**Felis catus UBC core domain-containing protein (LOC123385946)**

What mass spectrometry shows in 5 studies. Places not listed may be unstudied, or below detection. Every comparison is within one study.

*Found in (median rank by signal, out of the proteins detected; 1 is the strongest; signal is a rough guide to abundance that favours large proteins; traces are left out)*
- skeletal muscle [#330 of 2100 (1 study)]
- oocytes [#740 of 3200 (1 study)]
- connective tissue [#710 of 1800 (1 study)]
- blood serum [#820 of 1600 (1 study)]
- brain [#800 of 1300 (1 study)]
- renal cortex [#1500 of 2600 (1 study)]
- renal medulla [#1500 of 2400 (1 study)]